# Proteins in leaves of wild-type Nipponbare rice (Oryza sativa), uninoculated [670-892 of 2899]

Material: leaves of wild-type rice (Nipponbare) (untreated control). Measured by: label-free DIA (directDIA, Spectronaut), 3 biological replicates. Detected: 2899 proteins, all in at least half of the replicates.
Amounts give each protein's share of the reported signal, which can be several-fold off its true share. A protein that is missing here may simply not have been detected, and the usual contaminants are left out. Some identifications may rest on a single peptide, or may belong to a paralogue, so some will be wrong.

| gene name | name | abundance (%) | found in |
| --- | --- | --- | --- |
| TPR3 | Protein TPR3 | 0.017 | 3/3 |
| RIC2 | Ras-related protein RIC2 | 0.017 | 3/3 |
| LOC_Os03g63430 | Os03g0851300 protein | 0.016 | 3/3 |
| LOC_Os03g60550 | NEDD8-activating enzyme E1 regulatory subunit | 0.016 | 3/3 |
| APR1 | Probable 5'-adenylylsulfate reductase 1, chloroplastic | 0.016 | 3/3 |
| CML7 | Probable calcium-binding protein CML7 | 0.016 | 3/3 |
| LOC_Os10g33680 | EF hand family protein, expressed | 0.016 | 3/3 |
| 4CLL4 | 4-coumarate--CoA ligase-like 4 | 0.016 | 3/3 |
| PEX11-1 | Peroxisomal membrane protein 11-1 | 0.016 | 3/3 |
| Os03g0800700 | Thioredoxin H2-2 | 0.016 | 3/3 |
| LOC_Os12g01700 | Leucine Rich Repeat family protein, expressed | 0.016 | 3/3 |
| CHLH | Magnesium-chelatase subunit ChlH, chloroplastic | 0.016 | 3/3 |
| NCED1 | 9-cis-epoxycarotenoid dioxygenase NCED1, chloroplastic | 0.016 | 3/3 |
| LOC_Os12g08170 | Dihydrolipoamide acetyltransferase component of pyruvate dehydrogenase complex | 0.016 | 3/3 |
| LOC_Os10g06130 | Os10g0151800 protein | 0.016 | 3/3 |
| LOC_Os03g53950 | Strictosidine synthase family protein, expressed | 0.016 | 3/3 |
| LOC_Os12g12560 | NADP-dependent oxidoreductase P2, putative, expressed | 0.016 | 3/3 |
| Os03g0405900 | Probable nucleoredoxin 1-2 | 0.016 | 3/3 |
| Os02g0739600 | Pyruvate dehydrogenase E1 component subunit alpha-1, mitochondrial | 0.016 | 3/3 |
| LOC_Os12g05650 | ACT domain-containing protein ACR | 0.016 | 3/3 |
| LOC_Os10g06720 | Aldose 1-epimerase family protein, expressed | 0.016 | 3/3 |
| COPE1 | Coatomer subunit epsilon-1 | 0.016 | 3/3 |
| LOC_Os12g24250 | Retrotransposon protein, putative, unclassified, expressed | 0.016 | 3/3 |
| GF14A | 14-3-3-like protein GF14-A | 0.016 | 3/3 |
| LOC_Os10g32540 | SAP domain containing protein, expressed | 0.016 | 3/3 |
| NIA1 | Nitrate reductase [NADH] 1 | 0.016 | 3/3 |
| RPS10-1/RPS10-2 | Small ribosomal subunit protein eS10z | 0.016 | 3/3 |
| LOC_Os03g07570 | alanine--glyoxylate transaminase | 0.016 | 3/3 |
| LOC_Os03g19240 | 4-coumarate--CoA ligase | 0.016 | 3/3 |
| LOC_Os03g03470 | Expressed protein | 0.016 | 3/3 |
| APX8 | Probable L-ascorbate peroxidase 8, chloroplastic | 0.016 | 3/3 |
| LOC_Os03g17580 | Large ribosomal subunit protein uL10c | 0.016 | 3/3 |
| LOC_Os03g60870 | Os03g0823700 protein | 0.016 | 3/3 |
| LOC_Os03g09140 | Ras-related protein Rab-6A, putative, expressed | 0.016 | 3/3 |
| LOC_Os10g31820 | Glutamine synthetase, putative, expressed | 0.016 | 3/3 |
| LOC_Os12g10730 | glutathione transferase | 0.016 | 3/3 |
| SSI2 | Stearoyl-[acyl-carrier-protein] 9-desaturase 2, chloroplastic | 0.016 | 3/3 |
| NOL | Chlorophyll(ide) b reductase NOL, chloroplastic | 0.016 | 3/3 |
| LOC_Os03g21990 | Os03g0339100 protein | 0.016 | 3/3 |
| CYP93G1 | Cytochrome P450 93G1 | 0.016 | 3/3 |
| LOC_Os12g03190 | Homoserine dehydrogenase | 0.016 | 3/3 |
| Os01g0913000 | Thioredoxin F, chloroplastic | 0.015 | 3/3 |
| LOC_Os12g13390 | Aspartyl aminopeptidase, putative, expressed | 0.015 | 3/3 |
| Os05g0150900 | Histidine--tRNA ligase, cytoplasmic | 0.015 | 3/3 |
| LOC_Os11g43230 | Retrotransposon protein, putative, Ty1-copia subclass | 0.015 | 2/3 |
| LOC_Os03g17000 | UDP-glucose 4,6-dehydratase | 0.015 | 3/3 |
| STT3A | Dolichyl-diphosphooligosaccharide--protein glycosyltransferase subunit STT3A | 0.015 | 3/3 |
| LOC_Os11g01600 | Macrophage migration inhibitory factor family protein, expressed | 0.015 | 3/3 |
| LOC_Os10g35960 | Malic enzyme | 0.015 | 3/3 |
| LOC_Os11g02424 | Expressed protein | 0.015 | 3/3 |
| DJA7A | Chaperone protein dnaJ A7A, chloroplastic | 0.015 | 3/3 |
| BSK3 | Probable serine/threonine-protein kinase BSK3 | 0.015 | 3/3 |
| MSRA2-1 | Peptide methionine sulfoxide reductase A2-1 | 0.015 | 3/3 |
| LOC_Os10g18340 | Expressed protein | 0.015 | 3/3 |
| LOC_Os03g57420 | ML domain protein, putative, expressed | 0.015 | 3/3 |
| LOC_Os03g44420 | Cell division protein ftsZ, putative, expressed | 0.015 | 3/3 |
| NAP1;2 | Nucleosome assembly protein 1;2 | 0.015 | 3/3 |
| LOC_Os03g48480 | Os03g0691400 protein | 0.015 | 3/3 |
| LOC_Os03g10060 | Small ribosomal subunit protein uS10c | 0.015 | 3/3 |
| Os03g0610650 | Serpin-ZXA | 0.015 | 3/3 |
| RUB2/RUB1 | Ubiquitin-NEDD8-like protein RUB2 | 0.015 | 3/3 |
| LOC_Os03g24860 | Os03g0363500 protein | 0.015 | 3/3 |
| LOC_Os12g21710 | Expressed protein | 0.015 | 3/3 |
| LOC_Os03g24380 | Glutathione peroxidase | 0.015 | 3/3 |
| LOC_Os03g24460 | Branched-chain amino acid aminotransferase, putative, expressed | 0.015 | 3/3 |
| LOC_Os03g07420 | Os03g0170300 protein | 0.015 | 3/3 |
| Os09g0127800 | Coatomer subunit alpha-3 | 0.015 | 3/3 |
| LOC_Os03g02380 | Molybdate-anion transporter | 0.015 | 3/3 |
| VTE4 | Probable tocopherol O-methyltransferase, chloroplastic | 0.015 | 3/3 |
| LOC_Os12g35570 | Tryptophan--tRNA ligase, cytoplasmic | 0.015 | 3/3 |
| RBP-P | RNA-binding protein P | 0.015 | 3/3 |
| CYP93G2 | Cytochrome P450 93G2 | 0.015 | 3/3 |
| SGT1 | Protein SGT1 homolog | 0.015 | 3/3 |
| PYL10 | Abscisic acid receptor PYL10 | 0.015 | 3/3 |
| PEX11-5 | Peroxisomal membrane protein 11-5 | 0.015 | 3/3 |
| LOC_Os03g08100 | Hydrolase, alpha/beta fold family protein, expressed | 0.015 | 3/3 |
| Os07g0607800 | Acidic leucine-rich nuclear phosphoprotein 32-related protein 1 | 0.015 | 3/3 |
| ALDH5F1 | Succinate-semialdehyde dehydrogenase, mitochondrial | 0.015 | 3/3 |
| RPL12-2 | Large ribosomal subunit protein bL12c | 0.014 | 3/3 |
| LOC_Os12g38110 | Importin-beta N-terminal domain containing protein, expressed | 0.014 | 3/3 |
| SDH2-1 | Succinate dehydrogenase [ubiquinone] iron-sulfur subunit 1, mitochondrial | 0.014 | 3/3 |
| ACA10 | Calcium-transporting ATPase 10, plasma membrane-type | 0.014 | 3/3 |
| LOC_Os12g38120 | Os12g0568900 protein | 0.014 | 3/3 |
| LOC_Os10g34030 | Zinc finger, C3HC4 type family protein, expressed | 0.014 | 3/3 |
| VATP-P1 | V-type proton ATPase 16 kDa proteolipid subunit | 0.014 | 3/3 |
| LOC_Os03g30830 | Expressed protein | 0.014 | 3/3 |
| Os12g0624000 | 5-methyltetrahydropteroyltriglutamate--homocysteine methyltransferase 2 | 0.014 | 3/3 |
| MAGO2 | Protein mago nashi homolog 2 | 0.014 | 3/3 |
| LOC_Os11g39670 | serine--tRNA ligase | 0.014 | 3/3 |
| LOC_Os12g05430 | 60S ribosomal protein L26-1, putative, expressed | 0.014 | 3/3 |
| LOC_Os10g26130 | phenylalanine--tRNA ligase | 0.014 | 3/3 |
| MS | Malate synthase | 0.014 | 2/3 |
| LOC_Os03g62780 | Os03g0844900 protein | 0.014 | 3/3 |
| PHT1-1 | Inorganic phosphate transporter 1-1 | 0.014 | 3/3 |
| LOC_Os03g56800 | Inosine-5'-monophosphate dehydrogenase | 0.014 | 3/3 |
| CRSH2 | GTP diphosphokinase CRSH2, chloroplastic | 0.014 | 3/3 |
| CHLG | Chlorophyll synthase, chloroplastic | 0.014 | 3/3 |
| ASA2 | Anthranilate synthase alpha subunit 2, chloroplastic | 0.014 | 3/3 |
| LOC_Os11g38900 | Os11g0602200 protein | 0.014 | 3/3 |
| CAD3 | Probable cinnamyl alcohol dehydrogenase 3 | 0.014 | 3/3 |
| LOC_Os11g01890 | Expressed protein | 0.014 | 3/3 |
| LOC_Os11g31530 | BRASSINOSTEROID INSENSITIVE 1-associated receptor kinase 1, putative | 0.014 | 3/3 |
| Os07g0507000 | Probable protein phosphatase 2C 62 | 0.014 | 3/3 |
| APX6 | Probable L-ascorbate peroxidase 6, chloroplastic/mitochondrial | 0.014 | 3/3 |
| C4HL | Trans-cinnamate 4-monooxygenase | 0.014 | 3/3 |
| PDIL5-4 | Protein disulfide isomerase-like 5-4 | 0.014 | 3/3 |
| ndhM | NAD(P)H-quinone oxidoreductase subunit M, chloroplastic | 0.014 | 3/3 |
| LOC_Os10g27190 | 40S ribosomal protein S17-4, putative, expressed | 0.014 | 3/3 |
| XTH8 | Xyloglucan endotransglycosylase/hydrolase protein 8 | 0.014 | 3/3 |
| LOC_Os03g62250 | E3 ubiquitin-protein ligase RNF170 | 0.014 | 3/3 |
| LOC_Os03g22180 | 60S ribosomal protein L18, putative, expressed | 0.014 | 3/3 |
| LOC_Os12g07190 | CBS domain-containing protein, putative, expressed | 0.014 | 3/3 |
| GSTZ5 | Protein IN2-1 homolog B | 0.014 | 3/3 |
| DAPF | Diaminopimelate epimerase, chloroplastic | 0.014 | 3/3 |
| DAPB1 | Probable 4-hydroxy-tetrahydrodipicolinate reductase 1, chloroplastic | 0.014 | 3/3 |
| Os01g0681900 | Glutamate synthase 1 [NADH], chloroplastic | 0.014 | 3/3 |
| LOC_Os03g59590 | Mitochondrial Rho GTPase | 0.014 | 3/3 |
| LOC_Os11g45050 | NB-ARC domain containing protein, expressed | 0.014 | 3/3 |
| LOC_Os03g02260 | 70 kDa heat shock protein | 0.014 | 3/3 |
| LOC_Os03g21730 | Leucine-rich repeat transmembrane protein kinase, putative, expressed | 0.014 | 2/3 |
| CAM2 | Calmodulin-2 | 0.014 | 3/3 |
| LOC_Os03g15870 | Large ribosomal subunit protein uL4c | 0.014 | 3/3 |
| Os10g0205200 | Ubiquitin-fold modifier-conjugating enzyme 1 | 0.014 | 3/3 |
| LOC_Os12g44370 | Expressed protein | 0.014 | 3/3 |
| LOC_Os03g63480 | Ankyrin repeat domain protein 2, putative, expressed | 0.014 | 3/3 |
| VDAC4 | Mitochondrial outer membrane protein porin 4 | 0.014 | 3/3 |
| SWEET1A | Bidirectional sugar transporter SWEET1a | 0.014 | 3/3 |
| Os03g0131900 | Probable signal recognition particle 43 kDa protein, chloroplastic | 0.014 | 3/3 |
| LOC_Os12g40830 | pyridoxal kinase | 0.013 | 3/3 |
| Os07g0657900 | Thioredoxin reductase NTRC | 0.013 | 3/3 |
| LOC_Os12g16220 | Isoflavone reductase, putative, expressed | 0.013 | 3/3 |
| LOC_Os10g35950 | Benzoyl-CoA:benzyl alcohol/phenylethanol benzoyltransferase, putative, expressed | 0.013 | 3/3 |
| LOC_Os03g55164 | WRKY DNA binding domain containing protein, expressed | 0.013 | 3/3 |
| Cht8 | Chitinase 8 | 0.013 | 3/3 |
| LOC_Os01g53910.1 | Dehydrogenase | 0.013 | 3/3 |
| Os01g0587000 | Probable V-type proton ATPase subunit d | 0.013 | 3/3 |
| LOC_Os12g12370 | Outer envelope protein, putative, expressed | 0.013 | 3/3 |
| LOC_Os10g36350 | MSP domain containing protein, expressed | 0.013 | 3/3 |
| LOC_Os11g04490 | Saccharopine dehydrogenase family protein, expressed | 0.013 | 3/3 |
| CM-LOX2 | Probable lipoxygenase 8, chloroplastic | 0.013 | 3/3 |
| DBB1 | DNA damage-binding protein 1 | 0.013 | 3/3 |
| Os03g0645100 | Pyruvate dehydrogenase E1 component subunit beta-4, chloroplastic | 0.013 | 3/3 |
| LOC_Os03g58840 | Os03g0803000 protein | 0.013 | 3/3 |
| Os09g0529100 | Probable 6-phosphogluconolactonase 4, chloroplastic | 0.013 | 3/3 |
| FLO7 | 2-oxoadipate dioxygenase/decarboxylase, chloroplastic/amyloplastic | 0.013 | 3/3 |
| LOC_Os10g28120 | Chitinase 1, putative, expressed | 0.013 | 3/3 |
| Os03g0790900 | Probable aldehyde oxidase 2 | 0.013 | 3/3 |
| Os02g0639900 | Thioredoxin M1, chloroplastic | 0.013 | 3/3 |
| LOC_Os03g62850 | 4-coumarate--CoA ligase | 0.013 | 3/3 |
| Os04g0665700 | Zinc finger CCCH domain-containing protein 31 | 0.013 | 3/3 |
| LOC_Os10g10990 | Transcription initiation factor IIF subunit alpha | 0.013 | 3/3 |
| SPP1 | Probable sucrose-phosphatase 1 | 0.013 | 3/3 |
| LOC_Os10g07229 | Alcohol dehydrogenase 2, putative, expressed | 0.013 | 3/3 |
| LOC_Os10g39930 | Cytochrome P450 family protein, expressed | 0.013 | 3/3 |
| Os07g0195400 | Phosphoacetylglucosamine mutase | 0.013 | 3/3 |
| CPK24 | Calcium-dependent protein kinase 24 | 0.013 | 3/3 |
| LOC_Os03g41510 | Oxidoreductase, aldo/keto reductase family protein, expressed | 0.013 | 3/3 |
| LOC_Os11g47820 | Glucan endo-1,3-beta-glucosidase, putative, expressed | 0.013 | 3/3 |
| MSBP2 | Membrane steroid-binding protein 2 | 0.013 | 3/3 |
| LOC_Os10g37110 | Os10g0515200 protein | 0.013 | 3/3 |
| Os04g0674400 | Anamorsin homolog 1 | 0.013 | 3/3 |
| LOC_Os03g14990 | Chorismate synthase | 0.013 | 3/3 |
| CPA | N-carbamoylputrescine amidase | 0.013 | 3/3 |
| LOC_Os03g17310 | P-type Ca(2+) transporter | 0.013 | 3/3 |
| FTSH7 | ATP-dependent zinc metalloprotease FTSH 7, chloroplastic | 0.013 | 3/3 |
| LOC_Os03g18850 | Os03g0300400 protein | 0.013 | 3/3 |
| D2HGDH | Probable D-2-hydroxyglutarate dehydrogenase, mitochondrial | 0.013 | 3/3 |
| LOC_Os11g28980 | Gpi16 subunit, GPI transamidase component family protein, expressed | 0.013 | 3/3 |
| CYP74A1 | Allene oxide synthase 1, chloroplastic | 0.013 | 3/3 |
| Os08g0398700 | Aminopeptidase M1-B | 0.013 | 3/3 |
| Os05g0557000 | Large ribosomal subunit protein eL43y | 0.013 | 3/3 |
| CPK19 | Calcium-dependent protein kinase 19 | 0.013 | 3/3 |
| LOC_Os10g35540 | Hydrolase, alpha/beta fold family protein, expressed | 0.013 | 3/3 |
| LOC_Os11g18570 | Cytochrome P450 family protein, expressed | 0.013 | 3/3 |
| LOC_Os03g46340 | Os03g0666200 protein | 0.013 | 3/3 |
| RPS7 | Small ribosomal subunit protein eS7 | 0.013 | 3/3 |
| Os01g0290100 | Putative L-cysteine desulfhydrase 1 | 0.013 | 3/3 |
| Os06g0508700 | Probable methionine--tRNA ligase | 0.013 | 3/3 |
| LOC_Os03g50270 | Expressed protein | 0.013 | 3/3 |
| PRX74 | Peroxidase 1 | 0.013 | 3/3 |
| TPR2 | Protein TOPLESS-RELATED PROTEIN 2 | 0.013 | 3/3 |
| LOC_Os12g29760 | Oxidoreductase, aldo/keto reductase family protein, expressed | 0.013 | 3/3 |
| Os01g0253300 | Importin subunit alpha-1a | 0.012 | 3/3 |
| LOC_Os11g41160 | phosphoserine phosphatase | 0.012 | 3/3 |
| LOC_Os03g59310 | 40S ribosomal protein S2, putative, expressed | 0.012 | 3/3 |
| LOC_Os11g41680 | Cytochrome P450 family protein | 0.012 | 3/3 |
| RCN11 | Beta-1,2-xylosyltransferase RCN11 | 0.012 | 3/3 |
| Os03g0158200 | DEAD-box ATP-dependent RNA helicase 38 | 0.012 | 3/3 |
| RACK1B | Small ribosomal subunit protein RACK1y | 0.012 | 3/3 |
| VTE1 | Probable tocopherol cyclase, chloroplastic | 0.012 | 3/3 |
| MSRB1 | Peptide methionine sulfoxide reductase B1, chloroplastic | 0.012 | 3/3 |
| LOC_Os03g06410 | non-specific serine/threonine protein kinase | 0.012 | 3/3 |
| LOC_Os12g33020 | Mitochondrial import inner membrane translocase subunit Tim17/Tim22/Tim23 family protein, putative, expressed | 0.012 | 3/3 |
| LOC_Os03g62370 | Os03g0840200 protein | 0.012 | 3/3 |
| LOC_Os03g25940 | Cys/Met metabolism PLP-dependent enzyme family protein, expressed | 0.012 | 3/3 |
| NTRB | Thioredoxin reductase NTRB | 0.012 | 3/3 |
| Os12g0192500 | Probable thiamine biosynthetic bifunctional enzyme, chloroplastic | 0.012 | 3/3 |
| LOC_Os03g01750 | Protein tyrosine phosphatase, putative, expressed | 0.012 | 3/3 |
| AGO4B | Protein argonaute 4B | 0.012 | 3/3 |
| RFC2 | Replication factor C subunit 2 | 0.012 | 3/3 |
| P5CS1 | Delta-1-pyrroline-5-carboxylate synthase 1 | 0.012 | 3/3 |
| Os02g0805200 | Proliferating cell nuclear antigen | 0.012 | 3/3 |
| LOC_Os03g19960 | RNA helicase | 0.012 | 3/3 |
| ISA3 | Isoamylase 3, chloroplastic | 0.012 | 3/3 |
| LOC_Os10g40780 | Transcriptional regulator, putative, expressed | 0.012 | 3/3 |
| LOC_Os03g51250 | Adenylyl cyclase-associated protein | 0.012 | 3/3 |
| NFYB8/NFYB10/HD5 | Nuclear transcription factor Y subunit B-8 | 0.012 | 3/3 |
| LOC_Os10g43050 | ATP-dependent Clp protease proteolytic subunit | 0.012 | 3/3 |
| IRL4 | Plant intracellular Ras-group-related LRR protein 4 | 0.012 | 3/3 |
| LOC_Os10g35070 | Alpha-galactosidase | 0.012 | 3/3 |
| LOC_Os03g25440 | Expressed protein | 0.012 | 3/3 |
| LOC_Os11g46000 | Expressed protein | 0.012 | 3/3 |
| LOC_Os12g32986 | Hsp90 protein, expressed | 0.012 | 3/3 |
| LOC_Os11g29200 | Protein transport protein Sec24-like CEF, putative, expressed | 0.012 | 3/3 |
| LOC_Os11g35710 | Cycloartenol synthase, putative, expressed | 0.012 | 3/3 |
| CPK1 | Calcium-dependent protein kinase 1 | 0.012 | 3/3 |
| LOC_Os03g45720 | Glyoxalase family protein, expressed | 0.012 | 3/3 |
| LOC_Os11g18730 | Beta-D-xylosidase | 0.012 | 3/3 |
| LOC_Os03g50010 | Chloroplast outer membrane translocon subunit, putative, expressed | 0.012 | 3/3 |
| Os11g0472000 | Zinc finger CCCH domain-containing protein 63 | 0.012 | 3/3 |
| LOC_Os11g34350 | ATP-binding cassette sub-family E member 1, putative, expressed | 0.012 | 3/3 |
| RGP2 | Ras-related protein RGP2 | 0.012 | 2/3 |
| LOC_Os03g64050 | Expressed protein | 0.012 | 3/3 |